== Whole-cell proteome of Staphylococcus aureus NCTC8325 (nitroimidazole-treated and control cultures pooled) [1-412 of 1648] ==

Staphylococcus aureus NCTC8325 cells were grown with an indolin-2-one-substituted nitroimidazole antibiotic or a control, then lysed, and their proteins were digested with trypsin for label-free quantification. Classic nitroimidazoles such as metronidazole act after reduction of their nitro group to reactive species that damage DNA and proteins. This indolin-2-one variant is also active against aerobic bacteria. Treated and control cells are combined here to show the overall protein make-up of the bacterium.

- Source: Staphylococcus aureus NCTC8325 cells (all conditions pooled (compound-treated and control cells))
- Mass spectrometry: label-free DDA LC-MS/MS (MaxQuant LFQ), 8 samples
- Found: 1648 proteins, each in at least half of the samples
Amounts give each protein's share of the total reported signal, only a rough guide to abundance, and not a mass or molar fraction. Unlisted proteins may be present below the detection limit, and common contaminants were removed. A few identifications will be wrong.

tuf (Elongation factor Tu): 3.4%; SAOUHSC_01490 (DNA-binding protein HU, putative): 3.4%; gcvH (Glycine cleavage system H protein): 1.8%; rplL (Large ribosomal subunit protein bL12): 1.8%; sodA (Superoxide dismutase [Mn] 1): 1.7%; trxA (Thioredoxin): 1.6%; acpP (Acyl carrier protein): 1.5%; rpsE (Small ribosomal subunit protein uS5): 0.9%; aldA (Putative aldehyde dehydrogenase AldA): 0.89%; rpsC (Small ribosomal subunit protein uS3): 0.86%; rplJ (Large ribosomal subunit protein uL10): 0.79%; rocA (1-pyrroline-5-carboxylate dehydrogenase): 0.78%; rplE (Large ribosomal subunit protein uL5): 0.74%; sucC (Succinate--CoA ligase [ADP-forming] subunit beta): 0.7%; eno (Enolase): 0.7%; SAOUHSC_01041 (Pyruvate dehydrogenase complex, E1 component, pyruvate dehydrogenase beta subunit, putative): 0.69%; ftsZ (Cell division protein FtsZ): 0.69%; SAOUHSC_01043 (Dihydrolipoyl dehydrogenase): 0.67%; fusA (Elongation factor G): 0.67%; fhs (Formate--tetrahydrofolate ligase): 0.67%; ahpC (Alkyl hydroperoxide reductase C): 0.66%; rpmC (Large ribosomal subunit protein uL29): 0.64%; SAOUHSC_01042 (Dihydrolipoamide acetyltransferase component of pyruvate dehydrogenase complex): 0.63%; dnaK (Chaperone protein DnaK): 0.62%; SAOUHSC_00795 (Glyceraldehyde-3-phosphate dehydrogenase): 0.61%; sucD (Succinate--CoA ligase): 0.61%; rpsI (Small ribosomal subunit protein uS9): 0.6%; rplF (Large ribosomal subunit protein uL6): 0.56%; rplA (Large ribosomal subunit protein uL1): 0.55%; rpsL (Small ribosomal subunit protein uS12): 0.55%.
SAOUHSC_02366 (Fructose-1,6-bisphosphate aldolase): 0.55%; rplY (50S ribosomal protein L25): 0.55%; sarR (HTH-type transcriptional regulator SarR): 0.55%; rplC (Large ribosomal subunit protein uL3): 0.54%; SAOUHSC_01040 (Pyruvate dehydrogenase E1 component subunit alpha): 0.52%; tsf (Elongation factor Ts): 0.5%; rpsB (Small ribosomal subunit protein uS2): 0.49%; rplK (Large ribosomal subunit protein uL11): 0.49%; rplU (Large ribosomal subunit protein bL21): 0.49%; SAOUHSC_01104 (Succinate dehydrogenase, flavoprotein chain TC0881, putative): 0.48%; rpsF (Small ribosomal subunit protein bS6): 0.48%; rplT (Large ribosomal subunit protein bL20): 0.47%; rplM (Large ribosomal subunit protein uL13): 0.47%; SAOUHSC_02152 (ABC transporter, ATP-binding protein, putative): 0.47%; rplN (Large ribosomal subunit protein uL14): 0.47%; fda (Fructose-bisphosphate aldolase class 1): 0.46%; rpsS (Small ribosomal subunit protein uS19): 0.45%; SAOUHSC_01028 (Histidine-containing protein): 0.45%; rplQ (Large ribosomal subunit protein bL17): 0.45%; isaA (Probable transglycosylase IsaA): 0.45%; rplV (Large ribosomal subunit protein uL22): 0.44%; rpsG (Small ribosomal subunit protein uS7): 0.44%; ndk (Nucleoside diphosphate kinase): 0.43%; rpsH (Small ribosomal subunit protein uS8): 0.42%; gcvPA (Probable glycine dehydrogenase (decarboxylating) subunit 1): 0.42%; rpsM (Small ribosomal subunit protein uS13): 0.42%; tig (Trigger factor): 0.41%; rplO (Large ribosomal subunit protein uL15): 0.4%; rpsP (Small ribosomal subunit protein bS16): 0.4%; atpD (ATP synthase subunit beta): 0.39%.
rplD (Large ribosomal subunit protein uL4): 0.39%; guaB (Inosine-5'-monophosphate dehydrogenase): 0.39%; mqo (Probable malate:quinone oxidoreductase): 0.39%; gcvT (Aminomethyltransferase): 0.37%; SAOUHSC_00488 (Cysteine synthase): 0.37%; rpsK (Small ribosomal subunit protein uS11): 0.37%; SAOUHSC_00891 (Putative peptidyl-prolyl cis-trans isomerase): 0.36%; mgrA (HTH-type transcriptional regulator MgrA): 0.36%; SAOUHSC_00895 (Glutamate dehydrogenase): 0.36%; hpf (Ribosome hibernation promotion factor): 0.36%; rplB (Large ribosomal subunit protein uL2): 0.35%; SAOUHSC_01287 (Glutamine synthetase): 0.35%; rpmD (Large ribosomal subunit protein uL30): 0.34%; SAOUHSC_00574 (Phosphate acetyltransferase): 0.34%; clpP (ATP-dependent Clp protease proteolytic subunit): 0.34%; ftnA (Bacterial non-heme ferritin): 0.33%; rocD (Ornithine aminotransferase): 0.33%; murF (UDP-N-acetylmuramoyl-tripeptide--D-alanyl-D-alanine ligase): 0.33%; atpA (ATP synthase subunit alpha): 0.32%; folD (Bifunctional protein FolD): 0.31%; SAOUHSC_00906 (Uncharacterized protein SAOUHSC_00906): 0.31%; SAOUHSC_00785 (Thioredoxin reductase): 0.3%; adk (Adenylate kinase): 0.3%; rpsD (Small ribosomal subunit protein uS4): 0.3%; SAOUHSC_01850 (Catabolite control protein A): 0.29%; frr (Ribosome-recycling factor): 0.29%; SAOUHSC_01901 (Transaldolase): 0.29%; odhB (Dihydrolipoyllysine-residue succinyltransferase component of 2-oxoglutarate dehydrogenase complex): 0.28%; SAOUHSC_00426 (Lipoprotein): 0.27%; pgi (Glucose-6-phosphate isomerase): 0.27%.
tpx (Thiol peroxidase): 0.27%; SAOUHSC_00834 (Thioredoxin, putative): 0.27%; rplW (Large ribosomal subunit protein uL23): 0.26%; rpsR (Small ribosomal subunit protein bS18): 0.26%; SAOUHSC_01199 (3-oxoacyl-[acyl-carrier-protein] reductase): 0.26%; sodM (Superoxide dismutase [Mn/Fe] 2): 0.26%; SAOUHSC_00951 (Putative phosphoesterase SAOUHSC_00951): 0.25%; glpK (Glycerol kinase): 0.25%; groEL (Chaperonin GroEL): 0.25%; SAOUHSC_01977 (UPF0342 protein SAOUHSC_01977): 0.24%; SAOUHSC_00878 (Type II NADH:quinone oxidoreductase): 0.24%; dltC (D-alanyl carrier protein): 0.24%; SAOUHSC_02425 (UPF0457 protein SAOUHSC_02425): 0.23%; rpmA (Large ribosomal subunit protein bL27): 0.23%; SAOUHSC_02860 (HMG-CoA synthase, putative): 0.23%; SAOUHSC_01814 (Usp domain-containing protein): 0.23%; SAOUHSC_01347 (Aconitate hydratase): 0.23%; SAOUHSC_01362 (Tautomerase): 0.22%; asp23 (Alkaline shock protein 23): 0.22%; SAOUHSC_01105 (Iron-sulphur subunit of succinate dehydrogenase, putative): 0.22%; atl (Bifunctional autolysin): 0.22%; SAOUHSC_01819 (Putative universal stress protein SAOUHSC_01819): 0.22%; sarA (Transcriptional regulator SarA): 0.21%; SAOUHSC_00532 (Putative pyridoxal phosphate-dependent acyltransferase): 0.21%; SAOUHSC_00153 (Indolepyruvate decarboxylase, putative): 0.21%; menB (1,4-dihydroxy-2-naphthoyl-CoA synthase): 0.21%; SAOUHSC_00284 (5-nucleotidase, lipoprotein e(P4) family): 0.2%; pckA (Phosphoenolpyruvate carboxykinase (ATP)): 0.2%; rpoB (DNA-directed RNA polymerase subunit beta): 0.2%; SAOUHSC_02043 (Phage head protein, putative): 0.2%.
infA (Translation initiation factor IF-1): 0.2%; SAOUHSC_00536 (Branched-chain-amino-acid aminotransferase): 0.2%; rpoA (DNA-directed RNA polymerase subunit alpha): 0.2%; floA (Flotillin-like protein FloA): 0.2%; gcvPB (Probable glycine dehydrogenase (decarboxylating) subunit 2): 0.19%; pdxS (Pyridoxal 5'-phosphate synthase subunit PdxS): 0.19%; SAOUHSC_01719 (UPF0473 protein SAOUHSC_01719): 0.19%; SAOUHSC_01884 (Proline dehydrogenase): 0.19%; SAOUHSC_01493 (30S ribosomal protein S1, putative): 0.19%; SAOUHSC_01747 (Preprotein translocase, YajC subunit): 0.19%; odhA (2-oxoglutarate dehydrogenase E1 component): 0.19%; upp (Uracil phosphoribosyltransferase): 0.19%; prs (Ribose-phosphate pyrophosphokinase): 0.18%; hchA (Protein/nucleic acid deglycase HchA): 0.18%; SAOUHSC_01337 (Transketolase): 0.18%; rpsT (Small ribosomal subunit protein bS20): 0.18%; SAOUHSC_00921 (3-oxoacyl-[acyl-carrier-protein] synthase 2): 0.18%; SAOUHSC_00197 (Glutaryl-CoA dehydrogenase): 0.18%; codY (Global transcriptional regulator CodY): 0.18%; ackA (Acetate kinase): 0.18%; SAOUHSC_02820 (ABC transporter domain-containing protein): 0.17%; SAOUHSC_02613 (MOSC domain-containing protein): 0.17%; SAOUHSC_00847 (ABC transporter, ATP-binding protein, putative): 0.17%; SAOUHSC_01801 (Isocitrate dehydrogenase): 0.17%; asnS (Asparagine--tRNA ligase): 0.17%; rplX (Large ribosomal subunit protein uL24): 0.17%; rpoC (DNA-directed RNA polymerase subunit beta'): 0.17%; SAOUHSC_00114 (Capsular polysaccharide biosynthesis protein, putative): 0.17%; rplS (Large ribosomal subunit protein bL19): 0.16%; guaA (GMP synthase [glutamine-hydrolyzing]): 0.16%.
SAOUHSC_01855 (UPF0478 protein SAOUHSC_01855): 0.16%; mnhD1 (Na(+)/H(+) antiporter subunit D1): 0.16%; SAOUHSC_00634 (ABC transporter, substrate-binding protein, putative): 0.16%; efp (Elongation factor P): 0.16%; SAOUHSC_01605 (6-phosphogluconate dehydrogenase, decarboxylating): 0.16%; deoD (Purine nucleoside phosphorylase DeoD-type): 0.16%; SAOUHSC_00835 (Arsenate reductase): 0.15%; rpoE (Probable DNA-directed RNA polymerase subunit delta): 0.15%; SAOUHSC_00743 (Ribonucleoside-diphosphate reductase): 0.15%; SAOUHSC_00675 (Probable transcriptional regulatory protein SAOUHSC_00675): 0.15%; SAOUHSC_02577 (Putative 2-hydroxyacid dehydrogenase SAOUHSC_02577): 0.15%; ldh2 (L-lactate dehydrogenase 2): 0.15%; ald2 (Alanine dehydrogenase 2): 0.14%; clpC (ATP-dependent Clp protease ATP-binding subunit ClpC): 0.14%; gatA (Glutamyl-tRNA(Gln) amidotransferase subunit A): 0.14%; qoxB (Probable quinol oxidase subunit 1): 0.14%; glmS (Glutamine--fructose-6-phosphate aminotransferase [isomerizing]): 0.14%; katA (Catalase): 0.14%; SAOUHSC_02036 (Phage structural protein, putative): 0.13%; glpD (Aerobic glycerol-3-phosphate dehydrogenase): 0.13%; ssaA2 (Staphylococcal secretory antigen ssaA2): 0.13%; ppaC (Probable manganese-dependent inorganic pyrophosphatase): 0.13%; SAOUHSC_02150 (Thioredoxin family protein): 0.13%; greA (Transcription elongation factor GreA): 0.13%; asd (Aspartate-semialdehyde dehydrogenase): 0.13%; qoxA (Probable quinol oxidase subunit 2): 0.13%; grpE (Protein GrpE): 0.13%; ileS (Isoleucine--tRNA ligase): 0.13%; tpiA (Triosephosphate isomerase): 0.13%; groES (Co-chaperonin GroES): 0.13%.
SAOUHSC_02876 (Aminotransferase): 0.13%; ychF (Ribosome-binding ATPase YchF): 0.13%; SAOUHSC_01138 (Uncharacterized N-acetyltransferase SAOUHSC_01138): 0.13%; glyQS (Glycine--tRNA ligase): 0.13%; SAOUHSC_01029 (Phosphoenolpyruvate-protein phosphotransferase): 0.13%; SAOUHSC_00336 (Probable acetyl-CoA acyltransferase): 0.13%; SAOUHSC_00371 (YflT domain-containing protein): 0.13%; gatB (Aspartyl/glutamyl-tRNA(Asn/Gln) amidotransferase subunit B): 0.13%; plsX (Phosphate acyltransferase): 0.12%; rpsQ (Small ribosomal subunit protein uS17): 0.12%; SAOUHSC_02417 (Iron-sulfur cluster carrier protein): 0.12%; ddl (D-alanine--D-alanine ligase): 0.12%; pyk (Pyruvate kinase): 0.12%; SAOUHSC_01430 (Phosphotransferase system enzyme IIA, putative): 0.12%; SAOUHSC_02409 (Arginase): 0.12%; infB (Translation initiation factor IF-2): 0.12%; SAOUHSC_00937 (Oligoendopeptidase F): 0.12%; SAOUHSC_00553 (3-hexulose-6-phosphate synthase): 0.12%; infC (Translation initiation factor IF-3): 0.12%; nusG (Transcription termination/antitermination protein NusG): 0.12%; fabI (Enoyl-[acyl-carrier-protein] reductase [NADPH] FabI): 0.12%; rot (HTH-type transcriptional regulator rot): 0.12%; pdp (Pyrimidine-nucleoside phosphorylase): 0.12%; SAOUHSC_00535 (Uncharacterized epimerase/dehydratase SAOUHSC_00535): 0.11%; traP (Signal transduction protein TRAP): 0.11%; gpsB (Cell cycle protein GpsB): 0.11%; SAOUHSC_00717 (DM13 domain-containing protein): 0.11%; rpmE2 (Large ribosomal subunit protein bL31B): 0.11%; glmM (Phosphoglucosamine mutase): 0.11%; SAOUHSC_00196 (6-phosphogluconate dehydrogenase, decarboxylating): 0.11%.
deoC (Deoxyribose-phosphate aldolase): 0.11%; SAOUHSC_01275 (Aquaporin family protein): 0.11%; SAOUHSC_02933 (Betaine aldehyde dehydrogenase): 0.11%; recA (Protein RecA): 0.11%; SAOUHSC_01810 (Malate dehydrogenase (oxaloacetate-decarboxylating)): 0.11%; argS (Arginine--tRNA ligase): 0.11%; trpS (Tryptophan--tRNA ligase): 0.11%; ahpF (Alkyl hydroperoxide reductase subunit F): 0.11%; lysS (Lysine--tRNA ligase): 0.11%; pgk (Phosphoglycerate kinase): 0.11%; fumC (Fumarate hydratase class II): 0.11%; gltX (Glutamate--tRNA ligase): 0.11%; SAOUHSC_02650 (Uncharacterized lipoprotein SAOUHSC_02650): 0.1%; serS (Serine--tRNA ligase): 0.1%; pyrH (Uridylate kinase): 0.1%; SAOUHSC_01180 (Lipoprotein): 0.1%; prsA (Foldase protein PrsA): 0.1%; SAOUHSC_00195 (Acetoacetyl-CoA thiolase): 0.098%; tarI (Ribitol-5-phosphate cytidylyltransferase 1): 0.098%; ftsA (Cell division protein FtsA): 0.098%; SAOUHSC_01987 (Glucosamine-6-phosphate isomerase): 0.096%; SAOUHSC_02218 (Conserved hypothetical phage protein): 0.093%; ftsH (ATP-dependent zinc metalloprotease FtsH): 0.091%; SAOUHSC_01846 (Acyl-CoA synthetase): 0.091%; ezrA (Septation ring formation regulator EzrA): 0.09%; SAOUHSC_00742 (Ribonucleoside-diphosphate reductase): 0.09%; gatC (Aspartyl/glutamyl-tRNA(Asn/Gln) amidotransferase subunit C): 0.089%; SAOUHSC_01064 (Pyruvate carboxylase): 0.088%; SAOUHSC_02161 (MHC class II analog protein): 0.088%; pyrG (CTP synthase): 0.088%.
fabH (Beta-ketoacyl-[acyl-carrier-protein] synthase III): 0.087%; SAOUHSC_01198 (Malonyl CoA-acyl carrier protein transacylase): 0.086%; spoVG (Putative septation protein SpoVG): 0.086%; SAOUHSC_01794 (Glyceraldehyde-3-phosphate dehydrogenase): 0.086%; SAOUHSC_01158 (DivIVA domain-containing protein): 0.086%; SAOUHSC_02699 (Amino acid ABC transporter substrate-binding protein): 0.085%; metG (Methionine--tRNA ligase): 0.084%; SAOUHSC_01192 (Alkaline shock protein 23): 0.084%; SAOUHSC_01860 (Thioredoxin domain-containing protein): 0.084%; SAOUHSC_00562 (Phosphomethylpyrimidine kinase): 0.082%; ffh (Signal recognition particle protein): 0.081%; SAOUHSC_00483 (S1 RNA binding domain protein): 0.081%; clpX (ATP-dependent Clp protease ATP-binding subunit ClpX): 0.081%; SAOUHSC_00002 (Beta sliding clamp): 0.08%; glyA (Serine hydroxymethyltransferase): 0.078%; essG (Type VII secretion system protein EsaG): 0.078%; thrS (Threonine--tRNA ligase): 0.078%; atpH (ATP synthase subunit delta): 0.078%; SAOUHSC_01438 (Nfu_N domain-containing protein): 0.077%; esxA (Type VII secretion system extracellular protein A): 0.076%; SAOUHSC_01184 (16S rRNA m5C967 methyltransferase): 0.076%; SAOUHSC_01908 (NERD domain-containing protein): 0.075%; SAOUHSC_02912 (3-dmu-9_3-mt domain-containing protein): 0.075%; SAOUHSC_01815 (UPF0173 metal-dependent hydrolase SAOUHSC_01815): 0.074%; atpG (ATP synthase gamma chain): 0.074%; chdC (Coproheme decarboxylase): 0.073%; SAOUHSC_01867 (D-alanine aminotransferase): 0.072%; dltA (D-alanine--D-alanyl carrier protein ligase): 0.072%; hutU (Urocanate hydratase): 0.072%; clpB (Chaperone protein ClpB): 0.071%.
def (Peptide deformylase): 0.07%; SAOUHSC_01346 (Glycine betaine transporter, putative): 0.07%; SAOUHSC_01107 (dITP/XTP pyrophosphatase): 0.07%; nagD (Acid sugar phosphatase): 0.069%; rpmJ (Large ribosomal subunit protein bL36): 0.068%; SAOUHSC_02430 (ABC transporter periplasmic binding protein, putative): 0.068%; srrA (Transcriptional regulatory protein SrrA): 0.067%; luxS (S-ribosylhomocysteine lyase): 0.067%; sepF (Cell division protein SepF): 0.067%; SAOUHSC_01858 (tRNA-binding domain-containing protein): 0.067%; isaB (Immunodominant staphylococcal antigen B): 0.066%; metK (S-adenosylmethionine synthase): 0.066%; SAOUHSC_00198 (Acyl-CoA synthetase): 0.066%; hemL2 (Glutamate-1-semialdehyde 2,1-aminomutase 2): 0.065%; secA1 (Protein translocase subunit SecA 1): 0.065%; pnp (Polyribonucleotide nucleotidyltransferase): 0.065%; SAOUHSC_01868 (Putative dipeptidase SAOUHSC_01868): 0.065%; pfkA (ATP-dependent 6-phosphofructokinase): 0.065%; proS (Proline--tRNA ligase): 0.064%; SAOUHSC_02381 (Ferritin domain-containing protein): 0.063%; SAOUHSC_01338 (UPF0154 protein SAOUHSC_01338): 0.063%; rpoZ (DNA-directed RNA polymerase subunit omega): 0.062%; hutI (Imidazolonepropionase): 0.062%; valS (Valine--tRNA ligase): 0.061%; fbp (Fructose-1,6-bisphosphatase class 3): 0.061%; SAOUHSC_01193 (Uncharacterized protein SAOUHSC_01193): 0.061%; SAOUHSC_00910 (FeS_assembly_P domain-containing protein): 0.06%; SAOUHSC_02929 (Acyl-CoA synthetase): 0.06%; ltaS (Lipoteichoic acid synthase): 0.059%; SAOUHSC_01504 (Ferredoxin, putative): 0.059%.
SAOUHSC_01979 (HTH cro/C1-type domain-containing protein): 0.059%; SAOUHSC_02773 (Transporter, putative): 0.059%; sigA (RNA polymerase sigma factor SigA): 0.059%; SAOUHSC_00501 (NupC/NupG family nucleoside CNT transporter): 0.059%; SAOUHSC_00311 (PTS EIIB type-2 domain-containing protein): 0.058%; obg (GTPase Obg): 0.058%; xpt (Xanthine phosphoribosyltransferase): 0.058%; SAOUHSC_00275 (Cytosolic protein): 0.058%; SAOUHSC_02844 (Abhydrolase_3 domain-containing protein): 0.058%; rnj1 (Ribonuclease J 1): 0.058%; SAOUHSC_01054 (UPF0637 protein SAOUHSC_01054): 0.058%; cysS (Cysteine--tRNA ligase): 0.057%; SAOUHSC_00655 (DhaK domain-containing protein): 0.057%; rplI (Large ribosomal subunit protein bL9): 0.056%; SAOUHSC_02393 (SAP domain-containing protein): 0.056%, found in 6 of 8; SAOUHSC_00074 (Periplasmic binding protein, putative): 0.056%; SAOUHSC_00964 (DUF2187 domain-containing protein): 0.056%; hemL1 (Glutamate-1-semialdehyde 2,1-aminomutase 1): 0.056%; SAOUHSC_01999 (NADH-dependent peroxiredoxin): 0.055%; SAOUHSC_01732 (Iron-sulfur cluster regulator IscR): 0.055%; rnj2 (Ribonuclease J 2): 0.055%; nusA (Transcription termination/antitermination protein NusA): 0.055%; SAOUHSC_01782 (Nudix hydrolase domain-containing protein): 0.055%; SAOUHSC_00963 (Lipoate--protein ligase): 0.054%; hutH (Histidine ammonia-lyase): 0.054%; SAOUHSC_02554 (Fe/B12 periplasmic-binding domain-containing protein): 0.054%; lepA (Elongation factor 4): 0.054%; SAOUHSC_00851 (Iron-sulfur cluster assembly SufBD family protein SAOUHSC_00851): 0.054%; SAOUHSC_01646 (Glucokinase): 0.053%; zwf (Glucose-6-phosphate 1-dehydrogenase): 0.053%.
msrB (Peptide methionine sulfoxide reductase MsrB): 0.053%; SAOUHSC_01816 (Uncharacterized peptidase SAOUHSC_01816): 0.053%; SAOUHSC_00452 (Protein from nitrogen regulatory protein P-II (GLNB) family): 0.053%; SAOUHSC_00617 (Uncharacterized protein): 0.052%; SAOUHSC_00158 (PTS system MurNAc-GlcNAc-specific EIIBC component): 0.052%; rsbW (Serine-protein kinase RsbW): 0.052%; gyrA (DNA gyrase subunit A): 0.052%; SAOUHSC_00903 (Signal peptidase I): 0.051%; SAOUHSC_01392 (ABC transporter, ATP-binding protein, putative): 0.051%; SAOUHSC_00181 (AP_endonuc_2 domain-containing protein): 0.051%; SAOUHSC_00656 (DhaL domain-containing protein): 0.051%; leuS (Leucine--tRNA ligase): 0.051%; femB (Aminoacyltransferase FemB): 0.051%; SAOUHSC_01324 (Uncharacterized protein): 0.051%; SAOUHSC_02568 (bPH_3 domain-containing protein): 0.051%; SAOUHSC_01869 (YtxH domain-containing protein): 0.05%; SAOUHSC_01624 (Biotin carboxyl carrier protein of acetyl-CoA carboxylase): 0.05%; fabZ (3-hydroxyacyl-[acyl-carrier-protein] dehydratase FabZ): 0.05%; SAOUHSC_01626 (Proline dipeptidase, putative): 0.05%; rplP (Large ribosomal subunit protein uL16): 0.049%; SAOUHSC_00879 (Probable cytosol aminopeptidase): 0.049%; SAOUHSC_00875 (Pyr_redox_2 domain-containing protein): 0.049%; aspS (Aspartate--tRNA ligase): 0.049%; proC (Pyrroline-5-carboxylate reductase): 0.048%; SAOUHSC_01622 (Alkaline shock protein 23): 0.048%; panB (3-methyl-2-oxobutanoate hydroxymethyltransferase): 0.048%; SAOUHSC_01594 (Aldo_ket_red domain-containing protein): 0.048%; parC (DNA topoisomerase 4 subunit A): 0.048%; SAOUHSC_01838 (Serine protease HtrA-like): 0.048%; hld (Delta-hemolysin): 0.048%.
SAOUHSC_02151 (Phenol-soluble modulin export ABC transporter permease subunit PmtD): 0.048%; SAOUHSC_00228 (Glycosyltransferase family 2 protein): 0.048%; SAOUHSC_01852 (Chorismate mutase domain-containing protein): 0.048%; SAOUHSC_00669 (DUF47 domain-containing protein): 0.048%; gpmI (2,3-bisphosphoglycerate-independent phosphoglycerate mutase): 0.048%; SAOUHSC_02158 (Aminotran_1_2 domain-containing protein): 0.048%; SAOUHSC_01336 (UPF0291 protein SAOUHSC_01336): 0.047%; ftsY (Signal recognition particle receptor FtsY): 0.046%; SAOUHSC_00603 (Aldo_ket_red domain-containing protein): 0.046%; SAOUHSC_00122 (Capsular polysaccharide biosynthesis protein Cap5I, putative): 0.046%; SAOUHSC_00437 (Uncharacterized protein): 0.046%; SAOUHSC_01264 (Uncharacterized protein): 0.046%; SAOUHSC_01436 (Bacilliredoxin SAOUHSC_01436): 0.045%; folE2 (GTP cyclohydrolase FolE2): 0.045%; cdr (Coenzyme A disulfide reductase): 0.045%; pyrC (Dihydroorotase): 0.045%; dnaJ (Chaperone protein DnaJ): 0.044%; alaS (Alanine--tRNA ligase): 0.044%; SAOUHSC_01145 (Penicillin-binding protein 1): 0.044%; SAOUHSC_00874 (Disulfide oxidoreductase): 0.043%; SAOUHSC_01837 (1-acyl-sn-glycerol-3-phosphate acyltransferases domain protein): 0.043%; der (GTPase Der): 0.043%; SAOUHSC_01326 (AA_permease domain-containing protein): 0.043%, found in 6 of 8; SAOUHSC_00369 (DNA-binding protein): 0.042%; map (Methionine aminopeptidase): 0.042%; SAOUHSC_02549 (Molybdenum ABC transporter, periplasmic molybdate-binding protein): 0.042%; azoR (FMN-dependent NADH:quinone oxidoreductase): 0.042%; SAOUHSC_00616 (AB hydrolase-1 domain-containing protein): 0.042%; SAOUHSC_00658 (Phosphoenolpyruvate--glycerone phosphotransferase): 0.041%; hemB (Delta-aminolevulinic acid dehydratase): 0.041%.
SAOUHSC_00485 (Hypoxanthine phosphoribosyltransferase): 0.041%; rsbV (Anti-sigma-B factor antagonist): 0.041%; SAOUHSC_02363 (Putative aldehyde dehydrogenase): 0.041%; SAOUHSC_02423 (Probable uridylyltransferase SAOUHSC_02423): 0.04%; cshA (DEAD-box ATP-dependent RNA helicase CshA): 0.04%; SAOUHSC_03022 (UPF0312 protein SAOUHSC_03022): 0.04%; hisS (Histidine--tRNA ligase): 0.04%; SAOUHSC_02597 (PTS system component, putative): 0.04%; rpsU (Small ribosomal subunit protein bS21): 0.04%; cvfB (Conserved virulence factor B): 0.039%; SAOUHSC_00067 (L-lactate permease): 0.039%; SAOUHSC_00941 (UPF0738 protein SAOUHSC_00941): 0.039%; SAOUHSC_02778 (Uncharacterized oxidoreductase SAOUHSC_02778): 0.039%; secY (Protein translocase subunit SecY): 0.039%; SAOUHSC_01061 (Uncharacterized protein): 0.039%; mtnN (5'-methylthioadenosine/S-adenosylhomocysteine nucleosidase): 0.038%; SAOUHSC_01433 (DegV family protein): 0.038%; purS (Phosphoribosylformylglycinamidine synthase subunit PurS): 0.038%; SAOUHSC_01415 (VOC domain-containing protein): 0.038%; SAOUHSC_01721 (UPF0297 protein SAOUHSC_01721): 0.038%; SAOUHSC_02859 (3-hydroxy-3-methylglutaryl coenzyme A reductase): 0.037%; sle1 (N-acetylmuramoyl-L-alanine amidase sle1): 0.037%.

Elongation factor Tu and the nucleoid-associated DNA-binding protein HU lead the list. Below them come many ribosomal proteins, glycolytic enzymes and subunits of the pyruvate dehydrogenase complex, as expected for actively growing bacteria.  Because the two conditions are pooled, treatment-induced proteins are diluted into the average.